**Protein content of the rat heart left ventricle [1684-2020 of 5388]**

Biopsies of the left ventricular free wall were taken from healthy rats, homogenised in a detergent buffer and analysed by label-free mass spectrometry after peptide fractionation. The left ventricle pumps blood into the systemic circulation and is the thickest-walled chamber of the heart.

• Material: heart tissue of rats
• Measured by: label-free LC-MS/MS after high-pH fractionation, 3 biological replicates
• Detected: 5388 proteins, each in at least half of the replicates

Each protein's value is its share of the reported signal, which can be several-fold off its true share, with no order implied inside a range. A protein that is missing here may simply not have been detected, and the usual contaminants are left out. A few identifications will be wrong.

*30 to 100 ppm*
"SEPT2" (mitochondrial amidoxime reducing component 2) [ENSRNOP00000034963]; A2m (Alpha-2-macroglobulin) [P06238]; Abcd3 (ATP-binding cassette sub-family D member 3) [P16970]; Abracl (ABRA C-terminal like) [ENSRNOP00000016618]; Actn1 (actinin, alpha 1) [ENSRNOP00000061058]; Aimp2 (aminoacyl tRNA synthetase complex-interacting multifunctional protein 2) [ENSRNOP00000001379]; Akap6 (A kinase (PRKA) anchor protein 6) [ENSRNOP00000006562]; Akt1 (v-akt murine thymoma viral oncogene homolog 1) [ENSRNOP00000038369]; Aldh16a1 (aldehyde dehydrogenase 16 family, member A1) [ENSRNOP00000027992]; Ankrd1 (ankyrin repeat domain 1) [ENSRNOP00000025258]; Ap3d1 (adaptor-related protein complex 3, delta 1 subunit) [ENSRNOP00000025878]; Apaf1 (Apoptotic protease-activating factor 1) [Q9EPV5]; Apoc2 (Apolipoprotein C-II) [G3V8D4]; Appl1 (adaptor protein, phosphotyrosine interaction, PH domain and leucine zipper containing 1) [ENSRNOP00000018413]; Arap1 (ArfGAP with RhoGAP domain, ankyrin repeat and PH domain 1) [ENSRNOP00000026448]; Arpc1b (actin related protein 2/3 complex, subunit 1B) [ENSRNOP00000001315]; Arpp19 (cAMP-regulated phosphoprotein 19) [Q712U5]; As3mt (arsenite methyltransferase) [ENSRNOP00000027223]; Asb2 (ankyrin repeat and SOCS box-containing 2) [ENSRNOP00000012045]; Asrgl1 (asparaginase like 1) [ENSRNOP00000027459]; Atl2 (atlastin GTPase 2) [ENSRNOP00000008988]; Atpaf2 (ATP synthase mitochondrial F1 complex assembly factor 2) [ENSRNOP00000004948]; Atxn2 (ataxin 2) [ENSRNOP00000001691]; Banf1 (Barrier-to-autointegration factor) [Q9R1T1]; Bgn (biglycan) [ENSRNOP00000023920]; Bicd2 (bicaudal D homolog 2 (Drosophila)) [ENSRNOP00000047890].
Bola1 (bolA family member 1) [ENSRNOP00000028767]; Bst2 (bone marrow stromal cell antigen 2) [ENSRNOP00000031515]; Cad (carbamoyl-phosphate synthetase 2, aspartate transcarbamylase, and dihydroorotase) [ENSRNOP00000030030]; Capzb (capping protein (actin filament) muscle Z-line, beta) [ENSRNOP00000010308]; Car14 (carbonic anhydrase 14) [ENSRNOP00000025523]; Ccar2 (cell cycle and apoptosis regulator 2) [ENSRNOP00000024895]; Ccdc22 (Coiled-coil domain-containing protein 22) [P86182]; Cd47 (Cd47 molecule) [ENSRNOP00000050938]; Cd9 (CD9 antigen) [P40241]; Cdc42bpb (Serine/threonine-protein kinase MRCK beta) [Q7TT49]; Cds2 (CDP-diacylglycerol synthase (phosphatidate cytidylyltransferase) 2) [ENSRNOP00000028888]; Clint1 (clathrin interactor 1) [ENSRNOP00000030596]; Cmc1 (COX assembly mitochondrial protein 1) [ENSRNOP00000013468]; Cops8 (COP9 signalosome subunit 8) [ENSRNOP00000026581]; Cpped1 (Serine/threonine-protein phosphatase CPPED1) [Q66H71]; Crkl (Crk-like protein) [Q5U2U2]; Crocc (ciliary rootlet coiled-coil, rootletin) [ENSRNOP00000011115]; Ctsc (Dipeptidyl peptidase 1) [P80067]; Cul2 (cullin 2) [ENSRNOP00000061765]; Ddx17 (DEAD (Asp-Glu-Ala-Asp) box helicase 17) [ENSRNOP00000067910]; Dnaja1 (DnaJ homolog subfamily A member 1) [P63036]; Dnajc13 (DnaJ (Hsp40) homolog, subfamily C, member 13) [ENSRNOP00000015534]; Drg1 (developmentally regulated GTP binding protein 1) [ENSRNOP00000025241]; Dut (Deoxyuridine 5'-triphosphate nucleotidohydrolase) [P70583]; Eif3f (eukaryotic translation initiation factor 3, subunit F) [ENSRNOP00000021017]; Eif3g (eukaryotic translation initiation factor 3, subunit G) [ENSRNOP00000027986].
Eif4a3 (Eukaryotic initiation factor 4A-III) [Q3B8Q2]; Eif4e (eukaryotic translation initiation factor 4E) [ENSRNOP00000063699]; Eno2 (enolase 2, gamma, neuronal) [ENSRNOP00000005601]; Enpep (glutamyl aminopeptidase) [ENSRNOP00000064188]; ENSRNOG00000049304 [ENSRNOP00000049614]; Epb42 (erythrocyte membrane protein band 4.2) [ENSRNOP00000015556]; Ephx1 (Epoxide hydrolase 1) [P07687]; Erap1 (endoplasmic reticulum aminopeptidase 1) [ENSRNOP00000013625]; Ero1a (ERO1-like (S. cerevisiae)) [ENSRNOP00000009404]; Esyt2 (extended synaptotagmin-like protein 2) [ENSRNOP00000006582]; F12 (coagulation factor XII (Hageman factor)) [ENSRNOP00000061983]; F9 (coagulation factor IX) [ENSRNOP00000004559]; Fbxo6 (F-box protein 6) [ENSRNOP00000012301]; Fhit (fragile histidine triad) [ENSRNOP00000009393]; Filip1 (filamin A interacting protein 1) [ENSRNOP00000015365]; Fmc1 (Protein FMC1 homolog) [Q4G012]; Foxred1 (FAD-dependent oxidoreductase domain containing 1) [ENSRNOP00000036217]; Fus (fused in sarcoma RNA binding protein) [ENSRNOP00000033029]; Gfm2 (G elongation factor, mitochondrial 2) [ENSRNOP00000043087]; Git1 (G protein-coupled receptor kinase interacting ArfGAP 1) [ENSRNOP00000052961]; Gls (glutaminase) [ENSRNOP00000038205]; Gng12 (guanine nucleotide binding protein (G protein), gamma 12) [ENSRNOP00000067190]; Gnpda1 (glucosamine-6-phosphate deaminase 1) [ENSRNOP00000067293]; Gnpnat1 (glucosamine-phosphate N-acetyltransferase 1) [ENSRNOP00000012036]; Golga3 (golgin A3) [ENSRNOP00000053494]; Grb14 (growth factor receptor bound protein 14) [ENSRNOP00000046233].
Grcc10 (protein C10-like) [ENSRNOP00000066416]; Gripap1 (GRIP1-associated protein 1) [Q9JHZ4]; Gsr (glutathione reductase) [ENSRNOP00000020252]; Hacd1 (protein tyrosine phosphatase-like (proline instead of catalytic arginine), member a) [ENSRNOP00000059743]; Hdhd2 (haloacid dehalogenase-like hydrolase domain containing 2) [ENSRNOP00000039553]; Herc4 (HECT and RLD domain containing E3 ubiquitin protein ligase 4) [ENSRNOP00000049495]; Hip1r (huntingtin interacting protein 1 related) [ENSRNOP00000029635]; Homer1 (Homer protein homolog 1) [Q9Z214]; Hspa12b (heat shock protein 12B) [ENSRNOP00000028856]; Iah1 (isoamyl acetate-hydrolyzing esterase 1 homolog (S. cerevisiae)) [ENSRNOP00000009824]; Ipo9 (importin 9) [ENSRNOP00000011105]; Isca1 (iron-sulfur cluster assembly 1) [ENSRNOP00000024781]; Iscu (iron-sulfur cluster assembly enzyme) [ENSRNOP00000000890]; Khdrbs1 (KH domain-containing, RNA-binding, signal transduction-associated protein 1) [Q91V33]; Kif3b (kinesin family member 3B) [ENSRNOP00000013804]; Klkb1 (kallikrein B, plasma 1) [ENSRNOP00000019237]; Kpna1 (karyopherin alpha 1) [ENSRNOP00000033271]; Kpna3 (karyopherin alpha 3) [ENSRNOP00000032371]; Lars2 (leucyl-tRNA synthetase 2, mitochondrial) [ENSRNOP00000058878]; Lasp1 (LIM and SH3 domain protein 1) [Q99MZ8]; Lias (Lipoyl synthase, mitochondrial) [Q5XIH4]; Lin7c (lin-7 homolog C (C. elegans)) [ENSRNOP00000065941]; Lipe (lipase, hormone sensitive) [ENSRNOP00000027911]; LOC688948 (ribosomal protein S26) [ENSRNOP00000007304]; Lrba (LPS-responsive vesicle trafficking, beach and anchor containing) [ENSRNOP00000053914]; Ltbp4 (latent transforming growth factor beta binding protein 4) [ENSRNOP00000028322].
Lypla2 (Acyl-protein thioesterase 2) [Q9QYL8]; Lyrm4 (LYR motif containing 4) [ENSRNOP00000065815]; Lyrm7 (LYR motif containing 7) [ENSRNOP00000065804]; Maip1 (m-AAA protease-interacting protein 1, mitochondrial) [Q6AY04]; Map2k2 (mitogen activated protein kinase kinase 2) [ENSRNOP00000027272]; Map2k3 (dual specificity mitogen-activated protein kinase kinase 3-like) [ENSRNOP00000065373]; Map7d1 (MAP7 domain containing 1) [ENSRNOP00000061878]; Mapk14 (mitogen activated protein kinase 14) [ENSRNOP00000000617]; Mbnl1 (muscleblind-like splicing regulator 1) [ENSRNOP00000033304]; Mcam (Cell surface glycoprotein MUC18) [Q9EPF2]; Mcts1 (Malignant T-cell-amplified sequence 1) [Q4G009]; Mecp2 (methyl CpG binding protein 2) [ENSRNOP00000053166]; Metap1 (methionyl aminopeptidase 1) [ENSRNOP00000017579]; Mfge8 (milk fat globule-EGF factor 8 protein) [ENSRNOP00000060643]; Micu1 (calcium binding atopy-related autoantigen 1) [ENSRNOP00000060514]; Mmaa (methylmalonic aciduria (cobalamin deficiency) cblA type) [ENSRNOP00000015508]; Mmrn2 (multimerin 2) [ENSRNOP00000014193]; Mri1 (Methylthioribose-1-phosphate isomerase) [Q5HZE4]; Mrpl14 (mitochondrial ribosomal protein L14) [ENSRNOP00000026716]; Mrpl28 (mitochondrial ribosomal protein L28) [ENSRNOP00000027662]; Mrpl40 (Large ribosomal subunit protein mL40) [P83565]; Mrpl49 (mitochondrial ribosomal protein L49) [ENSRNOP00000028475]; Mrpl58 (immature colon carcinoma transcript 1) [ENSRNOP00000043868]; Mrps15 (Small ribosomal subunit protein uS15m) [Q5XI37]; Mrps25 (Small ribosomal subunit protein mS25) [Q4QR80]; Msra (methionine sulfoxide reductase A) [ENSRNOP00000067242].
Msrb3 (methionine sulfoxide reductase B3) [ENSRNOP00000061871]; Mtch1 (mitochondrial carrier 1) [ENSRNOP00000000635]; Mtfr1l (mitochondrial fission regulator 1-like) [ENSRNOP00000022908]; Mtif2 (mitochondrial translational initiation factor 2) [ENSRNOP00000005834]; Mtor (mechanistic target of rapamycin (serine/threonine kinase)) [ENSRNOP00000014167]; Mtpn (myotrophin) [ENSRNOP00000015808]; Nae1 (NEDD8 activating enzyme E1 subunit 1) [ENSRNOP00000045593]; Nap1l1 (nucleosome assembly protein 1-like 1) [ENSRNOP00000005286]; Ndufaf7 (NADH dehydrogenase (ubiquinone) complex I, assembly factor 7) [ENSRNOP00000007000]; Ndufb2 (NADH dehydrogenase (ubiquinone) 1 beta subcomplex, 2) [ENSRNOP00000034770]; Nexn (nexilin (F actin binding protein)) [ENSRNOP00000016968]; Nme1 (NME/NM23 nucleoside diphosphate kinase 1) [ENSRNOP00000003658]; Nqo2 (NAD(P)H dehydrogenase, quinone 2) [ENSRNOP00000024141]; Nrn1l (enhancer of mRNA decapping 4) [ENSRNOP00000033608]; Nrp1 (Neuropilin-1) [Q9QWJ9]; Nucb2 (nucleobindin 2) [ENSRNOP00000027753]; Nudt13 (nudix (nucleoside diphosphate linked moiety X)-type motif 13) [ENSRNOP00000064470]; Oxr1 (oxidation resistance 1) [ENSRNOP00000010856]; Palld (palladin, cytoskeletal associated protein) [ENSRNOP00000059489]; Pam (peptidylglycine alpha-amidating monooxygenase) [ENSRNOP00000046774]; Pcbp4 (poly(rC) binding protein 4) [ENSRNOP00000017139]; Pcyox1 (prenylcysteine oxidase 1) [ENSRNOP00000022532]; Pdap1 (28 kDa heat- and acid-stable phosphoprotein) [Q62785]; Pde3a (cGMP-inhibited 3',5'-cyclic phosphodiesterase 3A) [Q62865]; Pfdn2 (Prefoldin subunit 2) [B0BN18]; Phkb (phosphorylase kinase, beta) [ENSRNOP00000039778].
Pi4k2a (Phosphatidylinositol 4-kinase type 2-alpha) [Q99M64]; Pithd1 (PITH (C-terminal proteasome-interacting domain of thioredoxin-like) domain containing 1) [ENSRNOP00000014458]; Pitpnb (Phosphatidylinositol transfer protein beta isoform) [P53812]; Pkp2 (Plakophilin-2) [F1M7L9]; Popdc2 (popeye domain containing 2) [ENSRNOP00000003999]; Ppfibp1 (PTPRF interacting protein, binding protein 1 (liprin beta 1)) [ENSRNOP00000039655]; Ppp1r2 (Protein phosphatase inhibitor 2) [P50411]; Ppp1r3d (protein phosphatase 1, regulatory subunit 3D) [ENSRNOP00000067591]; Ppp6r3 (protein phosphatase 6, regulatory subunit 3) [ENSRNOP00000062399]; Prepl (prolyl endopeptidase-like) [ENSRNOP00000009660]; Prmt1 (protein arginine methyltransferase 1) [ENSRNOP00000063624]; Prmt5 (protein arginine methyltransferase 5) [ENSRNOP00000016302]; Prob1 (proline rich basic protein 1) [ENSRNOP00000057427]; Prpf19 (pre-mRNA processing factor 19) [ENSRNOP00000028373]; Prpsap2 (Phosphoribosyl pyrophosphate synthase-associated protein 2) [O08618]; Psmd9 (proteasome (prosome, macropain) 26S subunit, non-ATPase, 9) [ENSRNOP00000054528]; Pter (N-acetyltaurine hydrolase) [Q63530]; Ptgis (prostaglandin I2 (prostacyclin) synthase) [ENSRNOP00000010891]; Purb (purine rich element binding protein B) [ENSRNOP00000009214]; PxF (peroxisomal biogenesis factor 19-like) [ENSRNOP00000065867]; Pycrl (pyrroline-5-carboxylate reductase-like) [ENSRNOP00000053357]; Qrsl1 (Glutamyl-tRNA(Gln) amidotransferase subunit A, mitochondrial) [Q5FWT5]; Rab12 (RAB12, member RAS oncogene family) [ENSRNOP00000059602]; Rab5c (RAB5C, member RAS oncogene family) [ENSRNOP00000031520]; Rap2c (RAP2C, member of RAS oncogene family) [ENSRNOP00000003414]; Rbbp7 (Histone-binding protein RBBP7) [Q71UF4].
Rbpms (RNA-binding protein with multiple splicing) [A0A8I6G705]; Rdh13 (retinol dehydrogenase 13 (all-trans/9-cis)) [ENSRNOP00000031331]; Rdh14 (retinol dehydrogenase 14 (all-trans/9-cis/11-cis)) [ENSRNOP00000006020]; RGD1564138 (similar to 60S ribosomal protein L29 (P23)) [ENSRNOP00000041744]; Rhot2 (Mitochondrial Rho GTPase 2) [Q7TSA0]; Rnf123 (ring finger protein 123) [ENSRNOP00000049507]; Rnf25 (ring finger protein 25) [ENSRNOP00000022677]; Rps6ka3 (ribosomal protein S6 kinase polypeptide 3) [ENSRNOP00000008938]; Rrad (Ras-related associated with diabetes) [ENSRNOP00000016259]; RT1-A2 (RT1 class Ia, locus A2) [ENSRNOP00000050701]; S100a6 (Protein S100-A6) [P05964]; Scfd1 (Sec1 family domain-containing protein 1) [Q62991]; Sco1 (SCO1 cytochrome c oxidase assembly protein) [ENSRNOP00000039202]; Sdcbp (syndecan binding protein) [ENSRNOP00000013563]; Sdhd (Succinate dehydrogenase [ubiquinone] cytochrome b small subunit, mitochondrial) [Q6PCT8]; Sec13 (SEC13 homolog (S. cerevisiae)) [ENSRNOP00000014377]; Sec23ip (SEC23 interacting protein) [ENSRNOP00000027665]; Sf3a1 (splicing factor 3a, subunit 1) [ENSRNOP00000008355]; Sf3b2 (splicing factor 3b, subunit 2) [ENSRNOP00000060335]; Sf3b3 (splicing factor 3b, subunit 3) [ENSRNOP00000023854]; Slc30a9 (solute carrier family 30 (zinc transporter), member 9) [ENSRNOP00000059961]; Smad1 (SMAD family member 1) [ENSRNOP00000025079]; Smc1a (structural maintenance of chromosomes 1A) [ENSRNOP00000004364]; Snrpd1 (small nuclear ribonucleoprotein D1) [ENSRNOP00000018646]; Snx27 (sorting nexin family member 27) [ENSRNOP00000067026]; Spata5 (spermatogenesis associated 5) [ENSRNOP00000023584].
Sphkap (SPHK1 interactor, AKAP domain containing) [ENSRNOP00000022281]; Sqrdl (sulfide quinone reductase-like (yeast)) [ENSRNOP00000061547]; Srp72 (signal recognition particle 72 kDa protein-like) [ENSRNOP00000002862]; Sspn (sarcospan) [ENSRNOP00000002465]; Stat5b (signal transducer and activator of transcription 5B) [ENSRNOP00000026354]; Stub1 (E3 ubiquitin-protein ligase CHIP) [A6HD62]; Stxbp1 (Syntaxin-binding protein 1) [P61765]; Sumo3 (small ubiquitin-like modifier 3) [ENSRNOP00000001637]; Supt5h (suppressor of Ty 5 homolog (S. cerevisiae)) [ENSRNOP00000049521]; Susd2 (sushi domain containing 2) [ENSRNOP00000062972]; Sync (syncoilin, intermediate filament protein) [ENSRNOP00000010730]; Taco1 (Translational activator of cytochrome c oxidase 1) [B2RYT9]; Tarsl2 (threonyl-tRNA synthetase-like 2) [ENSRNOP00000041293]; Tbca (Tubulin-specific chaperone A) [Q6PEC1]; Tfg (protein TFG-like) [ENSRNOP00000042252]; Them4 (Acyl-coenzyme A thioesterase THEM4) [Q566R0]; Tiprl (TOR signaling pathway regulator) [ENSRNOP00000004083]; Tmed4 (transmembrane emp24 protein transport domain containing 4) [ENSRNOP00000006802]; Tmem109 (transmembrane protein 109) [ENSRNOP00000036054]; Tmem11 (Transmembrane protein 11, mitochondrial) [B0BN86]; Tmx4 (thioredoxin-related transmembrane protein 4) [ENSRNOP00000032896]; Tollip (Toll-interacting protein) [A2RUW1]; Tom1l2 (target of myb1-like 2 (chicken)) [ENSRNOP00000061635]; Trabd (TraB domain containing) [ENSRNOP00000039102]; Trmt112 (tRNA methyltransferase 11-2 homolog (S. cerevisiae)) [ENSRNOP00000028695]; U2af2 (U2 small nuclear RNA auxiliary factor 2) [ENSRNOP00000021392].
Uba3 (ubiquitin-like modifier activating enzyme 3) [ENSRNOP00000008893]; Ubac1 (Ubiquitin-associated domain-containing protein 1) [Q5XIR9]; Ubap2l (ubiquitin associated protein 2-like) [ENSRNOP00000024364]; Ube2k (ubiquitin-conjugating enzyme E2K) [ENSRNOP00000032265]; Uqcc2 (ubiquinol-cytochrome c reductase complex assembly factor 2) [ENSRNOP00000036200]; Urod (uroporphyrinogen decarboxylase) [ENSRNOP00000024719]; Vps26b (vacuolar protein sorting 26 homolog B (S. pombe)) [ENSRNOP00000064289]; Vps4b (vacuolar protein sorting 4 homolog B (S. cerevisiae)) [ENSRNOP00000003715]; Yars2 (tyrosyl-tRNA synthetase 2 (mitochondrial)) [ENSRNOP00000037398].

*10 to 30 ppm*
Acss2 (acyl-CoA synthetase short-chain family member 2) [ENSRNOP00000059987]; Actr1b (ARP1 actin-related protein 1 homolog B, centractin beta (yeast)) [ENSRNOP00000022779]; Aip (aryl-hydrocarbon receptor-interacting protein) [ENSRNOP00000000599]; Amacr (alpha-methylacyl-CoA racemase) [ENSRNOP00000040100]; Anpep (alanyl (membrane) aminopeptidase) [ENSRNOP00000020002]; Api5 (apoptosis inhibitor 5) [ENSRNOP00000013914]; Apoc1 (apolipoprotein C-I) [ENSRNOP00000040585]; Atp6v0a1 (ATPase, H+ transporting, lysosomal V0 subunit A1) [ENSRNOP00000052113]; Atp6v1d (ATPase, H+ transporting, lysosomal V1 subunit D) [ENSRNOP00000012101]; Cacnb2 (calcium channel, voltage-dependent, beta 2 subunit) [ENSRNOP00000037354]; Cars (cysteinyl-tRNA synthetase) [ENSRNOP00000050342]; Cdh5 (cadherin 5) [ENSRNOP00000017983]; Chchd4 (Mitochondrial intermembrane space import and assembly protein 40) [Q5BJN5]; Chp1 (Calcineurin B homologous protein 1) [P61023]; Clasp2 (cytoplasmic linker associated protein 2) [ENSRNOP00000012545]; Copb2 (coatomer protein complex, subunit beta 2 (beta prime)) [ENSRNOP00000066994].
Cox15 (cytochrome c oxidase assembly protein COX15 homolog) [ENSRNOP00000023215]; Cpox (coproporphyrinogen oxidase) [ENSRNOP00000002257]; Dcakd (Dephospho-CoA kinase domain-containing protein) [Q6AY55]; Dctn3 (dynactin 3) [ENSRNOP00000019561]; Dhodh (dihydroorotate dehydrogenase (quinone)) [ENSRNOP00000061315]; ENSRNOG00000017174 (protein quaking-like) [ENSRNOP00000067806]; ENSRNOG00000042051 (Glyceraldehyde-3-phosphate dehydrogenase) [ENSRNOP00000042853]; Epb41l1 (erythrocyte membrane protein band 4.1-like 1) [ENSRNOP00000027151]; Epm2aip1 (EPM2A (laforin) interacting protein 1) [ENSRNOP00000052902]; Fars2 (Phenylalanine--tRNA ligase, mitochondrial) [Q6AYQ3]; Fmo1 (Flavin-containing monooxygenase 1) [P36365]; Galt (galactose-1-phosphate uridylyltransferase) [ENSRNOP00000019886]; Gatb (PET112-like (yeast)) [ENSRNOP00000064303]; Gmppb (GDP-mannose pyrophosphorylase B) [ENSRNOP00000026854]; Gnas (GNAS complex locus) [ENSRNOP00000066164]; Gphn (gephyrin) [ENSRNOP00000064099].
Hddc2 (HD domain containing 2) [ENSRNOP00000034339]; Hgs (hepatocyte growth factor-regulated tyrosine kinase substrate) [ENSRNOP00000051849]; Hspa4l (heat shock protein 4-like) [ENSRNOP00000015474]; Itga5 (integrin, alpha 5 (fibronectin receptor, alpha polypeptide)) [ENSRNOP00000052152]; Itsn2 (intersectin 2) [ENSRNOP00000065329]; Lama5 (laminin, alpha 5) [ENSRNOP00000008981]; Lancl2 (LanC lantibiotic synthetase component C-like 2 (bacterial)) [ENSRNOP00000008948]; LOC652956 (Uncharacterized protein) [ENSRNOP00000064646]; Lrrc10 (leucine-rich repeat-containing 10) [ENSRNOP00000067755]; Mak3 (N-alpha-acetyltransferase 50-like) [ENSRNOP00000066920]; Map2k4 (mitogen activated protein kinase kinase 4) [ENSRNOP00000005293]; Map3k20 (sterile alpha motif and leucine zipper containing kinase AZK) [ENSRNOP00000002067]; Mapk9 (mitogen-activated protein kinase 9) [ENSRNOP00000003987]; Mcat (malonyl CoA:ACP acyltransferase (mitochondrial)) [ENSRNOP00000013994]; Mfap5 (microfibrillar associated protein 5) [ENSRNOP00000020812]; Mrpl21 (mitochondrial ribosomal protein L21) [ENSRNOP00000018848].
Mrpl27 (mitochondrial ribosomal protein L27) [ENSRNOP00000004947]; Mrps16 (mitochondrial ribosomal protein S16) [ENSRNOP00000009207]; Mrps21 (mitochondrial ribosomal protein S21) [ENSRNOP00000038594]; Mrps26 (mitochondrial ribosomal protein S26) [ENSRNOP00000028828]; Mrps6 (mitochondrial ribosomal protein S6) [ENSRNOP00000002752]; Mtr (5-methyltetrahydrofolate-homocysteine methyltransferase) [ENSRNOP00000023973]; Naga (Alpha-N-acetylgalactosaminidase) [Q66H12]; Narfl (nuclear prelamin A recognition factor-like) [ENSRNOP00000026518]; Nit1 (nitrilase 1) [ENSRNOP00000005194]; Osbpl6 (oxysterol binding protein-like 6) [ENSRNOP00000059467]; Palm (Paralemmin-1) [Q920Q0]; Pcbd2 (pterin 4 alpha carbinolamine dehydratase/dimerization cofactor of hepatocyte nuclear factor 1 alpha (TCF1) 2) [ENSRNOP00000067457]; Pcyt1a (Choline-phosphate cytidylyltransferase A) [P19836]; Pdf (peptide deformylase (mitochondrial)) [ENSRNOP00000036742]; Pdxk (pyridoxal (pyridoxine, vitamin B6) kinase) [ENSRNOP00000001589]; Pfdn6 (prefoldin subunit 6) [ENSRNOP00000000553].
Pgm3 (phosphoglucomutase 3) [ENSRNOP00000062246]; Pkia (protein kinase (cAMP-dependent, catalytic) inhibitor alpha) [ENSRNOP00000016567]; Postn (periostin, osteoblast specific factor) [ENSRNOP00000017453]; Pptc7 (PTC7 protein phosphatase homolog (S. cerevisiae)) [ENSRNOP00000030546]; Psme4 (proteasome (prosome, macropain) activator subunit 4) [ENSRNOP00000009500]; Ptgfrn (prostaglandin F2 receptor inhibitor) [ENSRNOP00000021162]; Pxdn (peroxidasin homolog (Drosophila)) [ENSRNOP00000006122]; Raly (RALY heterogeneous nuclear ribonucleoprotein) [ENSRNOP00000023429]; Rangap1 (RAN GTPase activating protein 1) [ENSRNOP00000050029]; Rpl37a (ribosomal protein L37a) [ENSRNOP00000033369]; S100a8 (Protein S100-A8) [P50115]; Sdhaf2 (Succinate dehydrogenase assembly factor 2, mitochondrial) [Q5RJQ7]; Skiv2l (superkiller viralicidic activity 2-like (S. cerevisiae)) [ENSRNOP00000000481]; Srpra (signal recognition particle receptor (docking protein)) [ENSRNOP00000015177]; Srrm2 (serine/arginine repetitive matrix 2) [ENSRNOP00000006370]; Srsf2 (Serine/arginine-rich splicing factor 2) [Q6PDU1].
Srsf3 (serine/arginine-rich splicing factor 3-like) [ENSRNOP00000000627]; Srsf4 (serine/arginine-rich splicing factor 4) [ENSRNOP00000013301]; Stom (stomatin) [ENSRNOP00000025904]; Stx4 (syntaxin 4) [ENSRNOP00000026224]; Stx7 (syntaxin 7) [ENSRNOP00000021318]; Thnsl2 (threonine synthase-like 2 (S. cerevisiae)) [ENSRNOP00000008698]; Tmed9 (transmembrane emp24 protein transport domain containing 9) [ENSRNOP00000030668]; Tmem43 (transmembrane protein 43) [ENSRNOP00000010895]; Tnxb (tenascin XB) [ENSRNOP00000048983]; Ttll12 (tubulin tyrosine ligase-like family, member 12) [ENSRNOP00000038639]; Ube2o (ubiquitin-conjugating enzyme E2O) [ENSRNOP00000014699]; Ufl1 (E3 UFM1-protein ligase 1) [B2GV24]; Vasp (vasodilator-stimulated phosphoprotein) [ENSRNOP00000022214]; Vwa5a (von Willebrand factor A domain containing 5A) [ENSRNOP00000015986].